RPS18A – Small ribosomal subunit protein uS13A, Saccharomyces cerevisiae

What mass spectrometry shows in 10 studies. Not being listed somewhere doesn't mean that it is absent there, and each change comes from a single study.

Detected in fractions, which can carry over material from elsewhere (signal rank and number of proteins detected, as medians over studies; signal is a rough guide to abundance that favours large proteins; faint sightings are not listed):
- cultured cells, ER membranes, Rtn1 immunoisolation; #12 of 2300 (1 study)
- cultured cells, ER membranes, Elo3 immunoisolation; #15 of 2100 (1 study)
- cultured cells, carbonate-washed membranes; #20 of 2900 (1 study)
- cultured cells, ribosomes; #17 of 1900 (1 study)
- cultured cells, crude membranes; #71 of 3500 (1 study)
- cultured cells, chromatin; #110 of 4600 (1 study)
- cultured cells, nucleus; #240 of 3400 (1 study)
- cultured cells, vacuolar membrane; #360 of 2600 (1 study)
- cultured cells, vacuoles; #360 of 1200 (1 study)
- cultured cells, mitochondria; #820 of 2800 (1 study)

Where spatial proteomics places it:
- ribosome; yeast cells

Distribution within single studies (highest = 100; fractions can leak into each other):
- fractions of cultured cells: carbonate-washed membranes 100, crude membranes 55, ER membranes, Rtn1 immunoisolation 38, whole 33

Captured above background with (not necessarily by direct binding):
- Prp43-TAP pull-down vs untagged control pull-down, in TAP pull-downs from Saccharomyces cerevisiae BY4741 cells grown in YPD: 14-fold (n=4)

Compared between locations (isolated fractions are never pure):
- Elo3-isolated ER membranes vs whole cell lysate, in Saccharomyces cerevisiae cells expressing Elo3 bait grown in SCD complete medium: 5.2-fold higher (n=3)
- Rtn1-isolated ER membranes vs whole cell lysate, in Saccharomyces cerevisiae cells expressing Rtn1 bait grown in SCD complete medium: 7.8-fold higher (n=3)